**NARS1 Asparagine--tRNA ligase, cytoplasmic in Homo sapiens [O43776] (entries 1 to 285 of 1142)**

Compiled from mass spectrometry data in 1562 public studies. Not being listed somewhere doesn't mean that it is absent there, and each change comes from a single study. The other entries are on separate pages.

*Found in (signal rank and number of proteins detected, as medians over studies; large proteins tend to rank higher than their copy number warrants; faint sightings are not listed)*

- NCI-H660 cells [rank 38 of 9500 (1 study)]
- NCI-H929 cells [rank 83 of 8500 (1 study)]
- naive pluripotent stem cells [rank 86 of 4300 (1 study)]
- LS180 cells [rank 170 of 11000 (1 study)]
- prostate tumor orthograft (Homo sapiens with Mus musculus) [rank 100 of 3000 (1 study)]
- differentiated neural progenitor cells [rank 160 of 5900 (1 study)]
- KMS-34 cells [rank 140 of 4700 (1 study)]
- SK-MEL-2 cells [rank 180 of 6600 (1 study)]
- Hs 578T cells [rank 170 of 5600 (2 studies, 150 to 180)]
- kidney tubular epithelial cells [rank 220 of 9200 (1 study)]
- LS174T cells [rank 160 of 4700 (2 studies, 150 to 170)]
- stem cell-derived cerebral organoids [rank 180 of 5600 (1 study)]
- LN-229 cells [rank 130 of 2900 (1 study)]
- RC-K8 cells [rank 220 of 7800 (1 study)]
- cultured cancer cells [rank 230 of 8300 (1 study)]
- 1BR3-hTERT cells [rank 240 of 7400 (1 study)]
- trophectoderm-like cells [rank 260 of 8600 (1 study)]
- patient-derived tumoroids [rank 230 of 6600 (1 study)]
- 1321N1 cells [rank 300 of 11000 (1 study)]
- JJN-3 cells [rank 270 of 8400 (1 study)]
- NCH82 cells [rank 150 of 2600 (1 study)]
- BT12 cells [rank 140 of 2400 (1 study)]
- low-grade serous ovarian cancer cells [rank 170 of 3400 (1 study)]
- A673 cells [rank 230 of 5900 (2 studies)]
- cervical squamous cell carcinoma cells [rank 240 of 6300 (1 study)]
- RPMI-8226 cells [rank 210 of 4900 (3 studies, 190 to 400)]
- COR-L24 cells [rank 280 of 8500 (1 study)]
- bone marrow stromal cells [rank 160 of 2800 (2 studies, 130 to 200)]
- choroid plexus organoids [rank 250 of 6300 (1 study)]
- placenta barrier model [rank 260 of 7000 (1 study)]
- BT-474 cells [rank 250 of 5800 (4 studies, 120 to 480)]
- limbal epithelial stem cells [rank 210 of 4100 (1 study)]
- renal proximal tubular epithelial cells [rank 280 of 7500 (1 study)]
- HMy2.C1R cells [rank 290 of 7700 (1 study)]
- fibroblasts (Homo sapiens with human cytomegalovirus) [rank 270 of 6600 (1 study)]
- renal proximal tubular epithelial cells (Homo sapiens with BK polyomavirus) [rank 290 of 7500 (1 study)]
- GSC456 glioblastoma stem cells [rank 280 of 7000 (1 study)]
- HL-60 cells [rank 230 of 4600 (6 studies, 140 to 580)]
- BLM cells [rank 300 of 7700 (1 study)]
- EGI-1 cells [rank 260 of 5800 (1 study)]
- 2102Ep cells [rank 200 of 3200 (1 study)]
- UM-UC-3 cells [rank 220 of 4100 (2 studies, 200 to 250)]
- A549 cells (Homo sapiens with Simian adenovirus Y25 with Severe acute respiratory syndrome coronavirus 2) [rank 280 of 6400 (1 study)]
- HEK293A cells [rank 230 of 4400 (1 study)]
- WM239A cells [rank 300 of 7200 (1 study)]
- tumor pericytes [rank 270 of 5600 (1 study)]
- UPMD2 cells [rank 200 of 3200 (1 study)]
- imBMEP-A cells [rank 220 of 3500 (1 study)]
- kidney tubulointerstitium [rank 300 of 6800 (1 study)]
- UPMM2 cells [rank 200 of 3000 (1 study)]
- Calu-3 cells (Homo sapiens with Severe acute respiratory syndrome coronavirus 2) [rank 330 of 7400 (4 studies, 210 to 490)]
- 92-1 cells [rank 210 of 2900 (1 study)]
- MEL202 R625G-DEG cells [rank 350 of 7900 (1 study)]
- HFFF-TERT fibroblasts (Homo sapiens with human cytomegalovirus) [rank 300 of 5800 (1 study)]
- HepAD38 cells [rank 260 of 4400 (1 study)]
- MEG-01 cells [rank 340 of 7300 (2 studies, 300 to 370)]
- LP-1 cells [rank 360 of 8100 (1 study)]
- LNCaP cells [rank 280 of 5000 (8 studies, middle half 190 to 360)]
- H1299 cells [rank 340 of 7300 (3 studies, 95 to 510)]
- SNU-C5 cells (Homo sapiens with Escherichia coli) [rank 380 of 9100 (1 study)]
- LUHMES cells [rank 280 of 4700 (2 studies, 180 to 370)]
- Merkel cell carcinoma xenograft tumor (Homo sapiens with Mus musculus) [rank 410 of 11000 (1 study)]
- pericytes [rank 320 of 6500 (1 study)]
- CHP-212 cells [rank 180 of 1900 (1 study)]
- RD cells (Homo sapiens with Enterovirus A71) [rank 210 of 2600 (1 study)]
- HT-1080 cells [rank 290 of 5000 (5 studies, 220 to 330)]
- jejunal enteroids [rank 340 of 6700 (1 study)]
- MelJuSo cells [rank 290 of 5000 (2 studies, 250 to 340)]
- KM12L4a cells [rank 310 of 5600 (1 study)]
- ME-1 cells [rank 320 of 5800 (1 study)]
- IMR-90 cells [rank 360 of 7500 (1 study)]
- OPM-2 cells [rank 380 of 8100 (1 study)]
- NCI-H2030 cells [rank 320 of 5600 (2 studies, 210 to 420)]
- HCCLM3 cells [rank 320 of 5800 (1 study)]
- giant cell tumor of bone cells [rank 360 of 7000 (1 study)]
- NCI-H292 cells [rank 190 of 2000 (1 study)]
- bladder cancer cell lines [rank 300 of 4900 (1 study)]
- HUVEC-CS cells [rank 340 of 5900 (1 study)]
- SK-MEL-147 cells [rank 390 of 8000 (1 study)]
- medulloblastoma tumor [rank 400 of 8300 (1 study)]
- MRC-5 cells (Homo sapiens with Simian adenovirus Y25 with Severe acute respiratory syndrome coronavirus 2) [rank 340 of 5900 (1 study)]
- SNU-C5 cells [rank 390 of 8000 (1 study)]
- Panc 10.05 cells [rank 330 of 5500 (1 study)]
- MKL-1 cells (Homo sapiens with Merkel cell polyomavirus) [rank 280 of 3900 (1 study)]
- urothelial cells (Homo sapiens with BK polyomavirus) [rank 380 of 7500 (1 study)]
- iPSC-derived retinal pigment epithelium [rank 380 of 7600 (1 study)]
- urothelial cells [rank 380 of 7500 (1 study)]
- medulloblastoma [rank 390 of 7700 (2 studies, 380 to 400)]
- A2780 cells [rank 350 of 6100 (4 studies, 280 to 910)]
- SKOV3-IP1 cells [rank 360 of 6300 (1 study)]
- QBI-293 cells [rank 380 of 7000 (1 study)]
- EA.hy926 cells [rank 400 of 7900 (2 studies, 260 to 540)]
- bone marrow mesenchymal progenitor cells [rank 270 of 3500 (1 study)]
- UPMM3 cells [rank 260 of 3200 (1 study)]
- MDA-MB-468 cells [rank 340 of 5600 (5 studies, 280 to 520)]
- retinal pigment epithelium [rank 390 of 7100 (1 study)]
- telencephalic organoids [rank 350 of 5900 (1 study)]
- MNT-1 cells [rank 350 of 5800 (2 studies, 250 to 450)]
- Flp-In T-REx 293 cells [rank 420 of 8300 (1 study)]
- PC-3 and PC-3M cells [rank 240 of 2600 (1 study)]
- Kasumi-1 cells [rank 320 of 4500 (3 studies, 260 to 560)]
- A375 cells [rank 360 of 5600 (16 studies, middle half 310 to 540)]
- microglia [rank 410 of 7200 (1 study)]
- 22Rv1 cells [rank 340 of 5100 (9 studies, middle half 280 to 510)]
- exocrine pancreas [rank 370 of 5800 (2 studies, 300 to 440)]
- AC16 cells (Homo sapiens with Severe acute respiratory syndrome coronavirus 2) [rank 320 of 4400 (1 study)]
- JHOC-5 cells [rank 400 of 6900 (2 studies, 330 to 470)]
- anterior lens capsule [rank 360 of 5500 (1 study)]
- hepatic stellate cells [rank 390 of 6400 (1 study)]
- MDA-MB-415 cells [rank 310 of 4000 (1 study)]
- KG-1 cells [rank 380 of 6000 (1 study)]
- SW48 cells [rank 290 of 3400 (1 study)]
- NUGC cells [rank 240 of 2200 (1 study)]
- SW1710 cells [rank 250 of 2500 (1 study)]
- MIA PaCa-2 cells [rank 360 of 5100 (13 studies, middle half 290 to 430)]
- cortical organoids [rank 350 of 4800 (5 studies, 190 to 650)]
- Ewing sarcoma xenograft tumors (Homo sapiens with Mus musculus) [rank 380 of 5600 (1 study)]
- Ishikawa cells [rank 370 of 5400 (2 studies, 330 to 410)]
- HFFF2 cells (Homo sapiens with Human betaherpesvirus 5) [rank 420 of 6800 (1 study)]
- A549-hACE2 cells [rank 420 of 6700 (1 study)]
- GP2d cells [rank 400 of 6200 (1 study)]
- meibomian gland carcinoma cells [rank 310 of 3800 (1 study)]
- TT cells [rank 460 of 8100 (1 study)]
- prostate cancer organoids [rank 430 of 7100 (1 study)]
- U-937 cells [rank 360 of 4900 (7 studies, 190 to 470)]
- HPNE cells [rank 360 of 4900 (1 study)]
- PC-3 cells [rank 390 of 5800 (10 studies, middle half 330 to 680)]
- A549-hACE2 cells (Homo sapiens with Severe acute respiratory syndrome coronavirus 2) [rank 420 of 6700 (1 study)]
- SK-MEL-28 cells [rank 430 of 7000 (2 studies, 350 to 520)]
- HFFF-TERT fibroblasts (Homo sapiens with Human betaherpesvirus 5) [rank 430 of 7000 (2 studies, 320 to 540)]
- A431 cells [rank 410 of 6200 (4 studies, 300 to 1100)]
- DAOY cells [rank 400 of 5900 (2 studies, 330 to 470)]
- double-positive cells [rank 400 of 5800 (1 study)]
- SiHa cells (Homo sapiens with Human papillomavirus type 16) [rank 330 of 3900 (1 study)]
- lymphoma cell lines [rank 500 of 9100 (1 study)]
- K562 cells [rank 400 of 5700 (22 studies, middle half 320 to 460)]
- SK-MEL-239 cells [rank 360 of 4700 (1 study)]
- WM-266-4 cells [rank 260 of 2500 (1 study)]
- SaOS-2 cells [rank 390 of 5400 (2 studies, 190 to 600)]
- induced pluripotent stem cells [rank 450 of 7000 (20 studies, middle half 400 to 540)]
- KM12C cells [rank 440 of 6800 (1 study)]
- cholangiocytes [rank 470 of 7500 (1 study)]
- OV81.2 cells [rank 460 of 7200 (1 study)]
- HFFF-TERT fibroblasts [rank 450 of 6900 (2 studies, 380 to 530)]
- ECRF24 cells [rank 320 of 3300 (1 study)]
- GAMG cells [rank 460 of 7000 (2 studies, 440 to 470)]
- iPSC-derived cardiomyocyte differentiation culture [rank 360 of 4400 (1 study)]
- A549 cells (Homo sapiens with Influenza A virus) [rank 470 of 7100 (4 studies, 410 to 1900)]
- iPSC-derived endothelial cells [rank 460 of 6700 (1 study)]
- HFFF-TERT fibroblasts (Homo sapiens with Vaccinia virus) [rank 470 of 6900 (2 studies, 380 to 550)]
- K029A cells [rank 450 of 6600 (1 study)]
- 143B cells [rank 380 of 4500 (1 study)]
- RKO cells [rank 400 of 5200 (9 studies, middle half 360 to 520)]
- KG-1a cells [rank 430 of 6000 (1 study)]
- BT-549 cells [rank 430 of 5900 (4 studies, 220 to 490)]
- A549-ACE2 cells (Homo sapiens with Severe acute respiratory syndrome-related coronavirus) [rank 430 of 5700 (1 study)]
- QH cells [rank 340 of 3500 (1 study)]
- HAP1 cells [rank 470 of 7000 (11 studies, middle half 360 to 550)]
- 451Lu cells [rank 360 of 4000 (1 study)]
- H441 cells [rank 490 of 7600 (3 studies, 420 to 1300)]
- SUM159PT cells [rank 420 of 5600 (6 studies, 240 to 610)]
- OCI-AML2 cells [rank 410 of 5200 (2 studies, 240 to 580)]
- IGROV1 cells [rank 410 of 5200 (1 study)]
- RS4;11 cells [rank 440 of 5800 (1 study)]
- urothelial tumoroids [rank 350 of 3800 (1 study)]
- bone marrow reticulocytes [rank 240 of 1700 (1 study)]
- glioma stem cells [rank 480 of 7000 (3 studies, 430 to 530)]
- hTERT RPE-1 cells [rank 480 of 7100 (3 studies, 480 to 570)]
- CA1 region of hippocampus [rank 420 of 5300 (1 study)]
- A549-ACE2 cells [rank 430 of 5700 (3 studies, 410 to 730)]
- H4 cells [rank 410 of 5100 (1 study)]
- DKFZ-BT40 cells [rank 430 of 5600 (1 study)]
- iPSC-derived midbrain progenitor cells [rank 470 of 6700 (1 study)]
- endothelial cells [rank 380 of 4300 (1 study)]
- HCT116 cells [rank 410 of 4900 (33 studies, middle half 340 to 530)]
- LM2 cells [rank 500 of 7400 (1 study)]
- SK-N-SH cells (Homo sapiens with Severe acute respiratory syndrome coronavirus 2) [rank 400 of 4600 (1 study)]
- hCMEC/D3 cells [rank 440 of 5500 (2 studies, 280 to 590)]
- WaGa cells (Homo sapiens with Merkel cell polyomavirus) [rank 380 of 4200 (1 study)]
- N/TERT keratinocytes [rank 400 of 4700 (1 study)]
- DLD-1 cells [rank 360 of 3800 (9 studies, middle half 300 to 400)]
- BJ-5ta cells [rank 470 of 6400 (1 study)]
- neural stem cells [rank 540 of 8400 (2 studies, 420 to 660)]
- HEL92.1.7 cells [rank 450 of 5800 (1 study)]
- KM12 cells [rank 440 of 5500 (2 studies, 210 to 670)]
- hematopoietic stem cells [rank 350 of 3500 (1 study)]
- organotypic epidermis [rank 490 of 6700 (1 study)]
- hESC-derived organoids [rank 510 of 7200 (1 study)]
- lung microvascular endothelial cells [rank 400 of 4600 (1 study)]
- CD4+CCR6+ T cells [rank 420 of 5000 (1 study)]
- KM12SM cells [rank 490 of 6700 (1 study)]
- A549-ACE2 cells (Homo sapiens with Severe acute respiratory syndrome coronavirus 2) [rank 450 of 5700 (3 studies, 430 to 730)]
- Ewing sarcoma cells [rank 510 of 7300 (1 study)]
- OVSAHO cells [rank 420 of 5000 (1 study)]
- PLB-985 cells [rank 460 of 5900 (1 study)]
- cancer cell lines [rank 500 of 6900 (2 studies, 450 to 560)]
- enteroids [rank 480 of 6300 (1 study)]
- cerebral organoids [rank 450 of 5400 (9 studies, middle half 340 to 490)]
- pericytes (Homo sapiens with Human immunodeficiency virus 1 with Severe acute respiratory syndrome coronavirus 2) [rank 490 of 6500 (1 study)]
- colorectal cancer organoids [rank 420 of 4600 (4 studies, 230 to 730)]
- A549 cells (Homo sapiens with Severe acute respiratory syndrome coronavirus 2) [rank 390 of 4100 (4 studies, 330 to 770)]
- Mono-Mac-6 cells [rank 470 of 6000 (1 study)]
- iPS cells [rank 360 of 3400 (5 studies, 210 to 720)]
- CHLA-266 cells [rank 320 of 2700 (1 study)]
- astrocytes [rank 390 of 4000 (3 studies, 300 to 820)]
- brain endothelial cells [rank 570 of 8500 (1 study)]
- colon cancer cells [rank 480 of 6100 (1 study)]
- liver sinusoidal endothelial cells [rank 510 of 6800 (1 study)]
- cancer-associated fibroblasts [rank 510 of 6700 (2 studies, 390 to 630)]
- iPSC-derived neural cells [rank 570 of 8300 (1 study)]
- SIG-M5 cells [rank 480 of 5800 (1 study)]
- Hs68 cells [rank 210 of 1200 (1 study)]
- MV4-11 cells [rank 500 of 6300 (6 studies, 320 to 640)]
- JeKo-1 cells [rank 460 of 5500 (1 study)]
- bone marrow mesenchymal stromal cells [rank 440 of 4800 (2 studies, 310 to 560)]
- HLE-B3 cells [rank 430 of 4600 (1 study)]
- ML-2 cells [rank 480 of 5800 (1 study)]
- iPSC-derived cortical neurons [rank 460 of 5500 (2 studies, 240 to 690)]
- trophoblast stem cells [rank 450 of 5200 (2 studies, 250 to 660)]
- KCNR cells [rank 590 of 8700 (1 study)]
- olfactory neuroepithelial cells [rank 340 of 2900 (1 study)]
- neural progenitor cells [rank 480 of 5700 (5 studies, 370 to 790)]
- Calu-3 cells [rank 550 of 7400 (2 studies, 250 to 840)]
- LS1034 cells [rank 560 of 7900 (1 study)]
- embryonic stem cells [rank 530 of 7100 (6 studies, 370 to 820)]
- pericytes (Homo sapiens with Severe acute respiratory syndrome coronavirus 2) [rank 510 of 6500 (1 study)]
- TIG-3 cells [rank 520 of 6700 (1 study)]
- A549 cells [rank 500 of 6200 (32 studies, middle half 350 to 680)]
- BT40 cells [rank 440 of 4600 (1 study)]
- DKFZ-BT66 cells [rank 480 of 5700 (1 study)]
- skin organoid epidermis [rank 540 of 7100 (1 study)]
- ACHN cells [rank 380 of 3400 (1 study)]
- midbrain organoids [rank 430 of 4400 (2 studies, 370 to 490)]
- IMR-32 cells [rank 360 of 3200 (1 study)]
- SH-SY5Y cells [rank 540 of 7100 (16 studies, middle half 390 to 630)]
- stem cell-derived cardiomyocyte aggregates [rank 410 of 4000 (1 study)]
- cultured adipocytes [rank 500 of 6000 (1 study)]
- mesenchymal stem cells [rank 450 of 4800 (4 studies, 340 to 1000)]
- lung endothelial cells [rank 600 of 8500 (1 study)]
- iPSC-derived neurons [rank 540 of 6800 (6 studies, 440 to 1000)]
- AML cells [rank 500 of 5800 (4 studies, 330 to 1400)]
- VCaP cells [rank 520 of 6300 (2 studies, 500 to 540)]
- pancreatic islets [rank 450 of 4700 (3 studies, 430 to 660)]
- MM6 cells [rank 510 of 5900 (1 study)]
- Jurkat cells [rank 490 of 5600 (19 studies, middle half 400 to 580)]
- HepG2 cells [rank 500 of 5800 (21 studies, middle half 390 to 650)]
- SKM-1 cells [rank 510 of 6000 (1 study)]
- RPTEC/TERT1 cells [rank 380 of 3300 (2 studies, 320 to 440)]
- THP-1 macrophages (Homo sapiens with Vaccinia virus) [rank 560 of 7200 (1 study)]
- THP-1 cells (Homo sapiens with Semliki Forest virus) [rank 460 of 4900 (1 study)]
- A375R cells [rank 500 of 5600 (1 study)]
- entorhinal cortex [rank 460 of 4800 (1 study)]
- urothelial tumor cells [rank 410 of 3700 (1 study)]
- cultured breast cell line [rank 560 of 6900 (1 study)]
- articular chondrocytes [rank 570 of 7200 (1 study)]
- CCRF-CEM cells [rank 410 of 3600 (1 study)]
- D283 Med cells [rank 660 of 9600 (1 study)]
- luminal progenitor cells [rank 520 of 5800 (1 study)]
- HBEC3-KT cells [rank 460 of 4600 (1 study)]
- OCI-AML5 cells [rank 520 of 5900 (1 study)]
- SK-BR-3 cells [rank 510 of 5600 (3 studies, 490 to 760)]
- ovarian clear cell carcinoma cells [rank 530 of 6100 (1 study)]
- iPSC-derived astrocytes (Homo sapiens with JC polyomavirus) [rank 590 of 7600 (1 study)]
- liver endothelial cells [rank 620 of 8400 (1 study)]
- neurons [rank 520 of 5800 (1 study)]
- WPMY-1 cells [rank 380 of 3100 (1 study)]
- kidney endothelial cells [rank 630 of 8500 (1 study)]
- A549 cells (Homo sapiens with Influenza B virus) [rank 500 of 5300 (1 study)]
- brain microvascular endothelial cells [rank 500 of 5300 (3 studies, 490 to 610)]
- HFFF2 cells [rank 560 of 6700 (1 study)]
- cardiac endothelial cells [rank 630 of 8400 (1 study)]
- keratinocytes [rank 440 of 4100 (6 studies, 290 to 580)]
- MCF7-TR cells [rank 390 of 3100 (1 study)]
- HEK293 Flp-In cells [rank 640 of 8400 (1 study)]
- SK-HEP-1 cells [rank 420 of 3600 (1 study)]
- intestinal organoid monolayers (Homo sapiens with microbial community) [rank 560 of 6300 (1 study)]
- differentiated neurons [rank 400 of 3200 (1 study)]
- C-28/I2 cells [rank 430 of 3800 (1 study)]
- Ramos cells [rank 470 of 4500 (5 studies, 280 to 520)]
- podocytes [rank 360 of 2700 (2 studies, 330 to 400)]
- H1944 cells [rank 360 of 2700 (1 study)]
- UMRC-2 cells [rank 340 of 2400 (1 study)]
- MRC-5 cells [rank 420 of 3500 (3 studies, 360 to 520)]
- MAST109 cells [rank 660 of 8700 (1 study)]
- H1688 cells [rank 330 of 2200 (1 study)]